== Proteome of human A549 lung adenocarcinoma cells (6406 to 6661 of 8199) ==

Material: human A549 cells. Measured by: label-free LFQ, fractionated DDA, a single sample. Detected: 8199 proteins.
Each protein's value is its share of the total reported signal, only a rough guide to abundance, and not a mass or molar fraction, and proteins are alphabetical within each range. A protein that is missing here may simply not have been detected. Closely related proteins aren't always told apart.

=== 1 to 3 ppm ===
ACOT11; ADAM15; ADAP1; ADCY9; ADGRG1; AGPAT1; ALDH1L1; ALG10/ALG10B; ALKBH1; ALMS1; AMOTL1; AMOTL2; ANKIB1; ANKRD11; ANKRD16; AP4M1; APBB1; ARHGAP27; ARHGEF17; ATG13; ATP13A3; AZI2; B3KTS4 (cDNA FLJ38665 fis, clone HLUNG2003378, highly similar to Rho guanine nucleotide exchange factor 16); B4E2V3 (non-specific serine/threonine protein kinase); B4GALNT1; BDH2; BIRC5; BNIP2; BNIP3L; C19orf25.
C1orf174; CAMKK1; CARD10; CASZ1; CCDC92; CCNT2; CCPG1; CD320; CDH17; CDKN1A; CENPK; CENPP; CENPX; CETN2; CFAP418; CGN; CHPF2; CISD3; CLK1; CLUAP1; CNKSR2; CNTLN; CORO1A; CPM; CRTC1; CRTC3; CRYM; CTBS; CYB5R2; CYP1B1.
DCAF16; DEF6; DHRS13; DNAAF2; DTNA; DTNB; EAF1; ELOVL7; ERRFI1; EVI5; FAM168A; FAM185A; FAM193A; FAM241B; FANCA; FCHSD1; FCHSD2; FOXJ3; FOXP1; FRMPD4; FUNDC2; GGACT; GGNBP2; GGT7; GNA12; GNG2; GOLT1B; GORAB; GPR39; GPSM2.
H7C0S8 (Argininosuccinate lyase); HDHD2; HERPUD2; HFE; HIGD2A; HSPB8; ICE1; IFFO2; IFT46; INAVA; INTS11; IPMK; IRF2; KCTD3; KDM4A; KLHL42; L3MBTL2; LARP1B; LETMD1; LGR4; LRATD2; LRIF1; LRRC1; LTBR; MAF1; MANBAL; MASP2; MAU2; MED19; MEIS2.
METTL17; MIER3; MITF; MLX; MPP1; MRM2; MRNIP; MRPL35; MSL1; MTMR10; MUS81; NAF1; NDUFAF6; NEK4; NFKBIA; NHLRC3; NIN; NRM; NSUN6; NUDT3; NUFIP1; OXCT1; P4HA3; PACS2; PAN2; PARL; PCGF2; PDK3; PDRG1; PEX3.
PKMYT1; PLAUR; PNPLA8; POLR2K; POMGNT1; POMT1; PPP1R16A; PPTC7; PSD3; PUSL1; PXMP2; PYGO2; R3HDM2; RAB33B; RAB43; RAD51; RAD54L2; RALGPS2; RASA2; RBIS; RC3H2; RHBDD1; RIC8B; RMDN2; RMND1; RMND5A; RNPC3; RTKN; RTN2; SAC3D1.
SASS6; SCMH1; SEC14L4; SECISBP2; SEPHS2; SEPSECS; SERPINA5; SESTD1; SETD1B; SFXN2; SGF29; SHB; SHFL; SIPA1L1; SLC25A35; SLC25A40; SLC25A46; SLC2A6; SLC66A3; SLC7A6; SLC7A6OS; SLIT1; SMCR8; SMG5; SMIM20; SMOX; SNX14; SSBP4; ST6GAL2; ST7.
SUOX; TAF3; TAF8; TBC1D20; TEPSIN; TFDP1; TGFBRAP1; THAP11; THAP12; THEM4; TINF2; TJP3; TMEM184C; TMEM50A; TMEM9B; TMSB15A/TMSB15B; TNFRSF10B; TNIP1; TPCN1; TPPP; TRIM44; TRNAU1AP; TRPT1; TSPAN4; TXNL4B; UBTD2; UNC13B; USP46; V-kappa-3; VRK3.
WDR76; WDSUB1; XRCC3; YAE1; YAF2; ZBTB10; ZCCHC10; ZEB1; ZER1; ZFAND5; ZFP36L1; ZNF444; ZNF691; ZNF845; ZNHIT3; ZYG11B.